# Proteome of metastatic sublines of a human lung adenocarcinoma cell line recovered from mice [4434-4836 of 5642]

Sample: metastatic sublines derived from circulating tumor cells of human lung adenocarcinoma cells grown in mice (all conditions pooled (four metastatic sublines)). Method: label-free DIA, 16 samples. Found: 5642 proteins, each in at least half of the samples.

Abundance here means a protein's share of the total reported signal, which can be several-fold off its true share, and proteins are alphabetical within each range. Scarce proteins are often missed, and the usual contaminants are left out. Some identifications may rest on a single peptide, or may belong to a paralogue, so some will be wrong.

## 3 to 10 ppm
• ABHD4
• ACAD10
• ACD
• ACSS1
• ADAMTSL4
• ADIRF
• ANKRD40
• ANXA5
• ARHGEF40
• ASCC1
• ASH2L
• ASRGL1
• ATL2
• ATP6V0C
• ATP9A
• ATRIP
• ATXN3
• B3GALT6
• BIRC2
• BTBD2
• CA8
• CBFB
• CCDC51
• CCND3
• CDCA7L
• CDK12
• CENPS
• CEP131
• CIZ1
• CLIP2
• CMC4
• CMTM4
• CRLS1
• CRYZL1
• CSE1L
• CTH
• CYP20A1
• DNAJB12
• DNAJB6
• DPAGT1
• EAF1
• EARS2
• EPHB2
• EXOG
• FBLL1
• FBXO38
• FHL1
• GHDC
• GLIPR2
• GRB14
• GTSE1
• HABP4
• HERC2
• HMMR
• HSP90AA4P
• IGFBP3
• IRF9
• ITGB6
• JADE3
• KCTD15
• KIDINS220
• LRRC58
• MANBA
• MCEE
• MEIS3P1/MEIS1/MEIS2
• METTL2A
• MGST3
• MLLT6
• MRPL35
• MSL2
• NFKBIB
• NOVA2
• NSMCE4A
• NTMT1
• OS9
• P3H3
• PCGF3
• PLEKHG3
• PLSCR3
• PNPLA6
• POLR3B
• POLR3G
• PPFIBP1
• PRCP
• PRR14
• PTEN
• PTPN9
• RAB3D
• RAD54L2
• RFXAP
• RIMOC1
• RIPK2
• RMND5A
• RTN4
• SELENBP1
• SLC25A20
• SLC39A7
• SMURF2
• SPICE1
• SPIN4
• SPIRE1
• STMN2
• STRN
• TAOK1
• TAOK2
• TBPL1
• TK2
• TNPO3
• TRIO
• TSPYL5
• TTK
• TUBG1
• TYW5
• UBE2G1
• UQCC4
• VASN
• VPS13C
• VTI1A
• WDFY2
• WDR83OS
• YBX3
• ZBTB43
• ZC3H7A
• ZNF280D
• ZNF511

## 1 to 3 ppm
• ABCF3
• ACADSB
• ACAP2/ACAP3
• ACSM3
• ADAP1
• ADSS1
• AFF1
• AFG2B
• ALKBH2
• ANLN
• ANTKMT
• AP1M2
• AP1S3
• AP3D1
• APBB2
• ARFIP2
• ARID4B
• ARL15
• ASB6
• ASB9
• ATAD2B
• ATAT1
• AZGP1
• BAIAP2
• BET1L
• BICD1
• BIN3
• BLOC1S3
• BLZF1
• BNIP1
• BTF3L4
• BUB3
• CACNA2D1
• CAP2
• CARMIL1
• CBR4
• CC2D1A
• CCDC106
• CCDC117
• CCNL1
• CDH1
• CDK2AP2
• CENPN
• CENPP
• CETN3
• CHCHD4
• CHEK1
• CHEK2
• CHTF18
• CNPY4
• COMMD5
• COX11
• CPPED1
• CTBP1
• CTNNBIP1
• CXCL1
• CYBRD1
• DBI
• DCAF10
• DCP1B
• DDR1
• DHRS3
• DHX30
• DLGAP5
• DPY19L1
• DUSP11
• DYRK1A/DYRK1B
• ECT2
• EHHADH
• EIF2D
• EIF3L
• EML3
• ERC1
• EXOC6B
• FAH
• FAM76B
• FBP1
• FBXO30
• FH
• FLII
• FOXC1
• GAK
• GATM
• GEMIN2
• GGT5
• GIT1
• GLMN
• GPR89A/GPR89B
• GRB7
• HDAC2
• HDAC7
• HEBP2
• HMG20B
• HNRNPU
• HSPBP1
• IFT74
• ILK
• INA
• INO80E
• ITCH
• JADE2
• JPH1
• KCT2
• KDM5A
• KIAA1191
• KLF5
• LIN37
• LRBA
• LSR
• LYPLAL1
• MAN1A2
• MAN2C1
• MAP9
• MAPK1IP1L
• MAPKAPK2
• MBP
• MDH1
• MED23
• MED31
• MED7
• METTL26
• METTL2B
• MFSD10
• MIB1
• MIF4GD
• MMTAG2
• MOB1B
• MSANTD2
• MT-ND3
• MTR
• NAA40
• NAF1
• NDUFC2-KCTD14/NDUFC2
• NEBL
• NEPRO
• NEXN
• NF1
• NFIA
• NFIC
• NGRN
• NHSL3
• NKAPD1
• NLRP2
• NOS1AP
• NOSTRIN
• NT5DC3
• NXN
• OAS1
• ODF2
• OIP5
• OPTN
• OSBPL2
• OSBPL9
• PAAT
• PAFAH2
• PAK1
• PALM
• PDZD8
• PEX11B
• PEX13
• PFKFB3
• PHF12
• PHLDA3
• PHLDB1
• PIGBOS1
• PIGO
• PIP4K2A
• PLEKHF1
• PLS3
• PM20D2
• PMS2
• PON3
• PPHLN1
• PPIA
• PPP1R13B
• PRDM2
• PRPF40B
• PRPSAP1
• PSEN1
• PTP4A2
• QSER1
• QTRT2
• RAB34
• RAB9A
• RBM10
• RBPJ
• RCC1L
• RELL1
• RETSAT
• REXO1
• RFLNB
• RMI1
• RNASEH1
• RRAD
• RTKN
• SACM1L
• SARG
• SCNM1
• SCRN3
• SDHD
• SDR39U1
• SEC14L1
• SECISBP2
• SFT2D2
• SHC1
• SIPA1L1
• SLC25A19
• SLC35E1
• SLC38A2
• SLC39A6
• SLC4A1AP
• SLFN13
• SMARCA1
• SMG7
• SNAP23
• SNAPC1
• SNUPN
• SP110
• SPART
• SPAST
• SPOP
• SPRY1
• SPRY4
• SRCAP
• SRF
• STEAP2
• STMN1
• SYF2
• SYK
• SYNPO
• TADA2B
• TAF3
• TAF5L
• TAF6
• TANC2
• TASOR2
• TIMP2
• TJP3
• TMEM126B
• TMEM192
• TMEM30A
• TNRC6B
• TRAPPC2L
• TRIM41
• TRIM59/IFT80
• TRIP6
• TRIQK
• TRMT13
• TSPAN31
• TSPAN6
• TSR3
• TTC9
• TXN
• TYSND1
• UBE2D3
• UBE4B
• UPRT
• UQCRB
• USP14
• USP33
• VPS39
• VWA1
• WDCP
• WDR54
• WIPF2
• XPC
• YIF1A
• YIPF5
• ZBED1
• ZC2HC1A
• ZCCHC10
• ZDHHC17
• ZFAND5
• ZNF185
• ZNF207
• ZNF385A
• ZNF595
• ZWILCH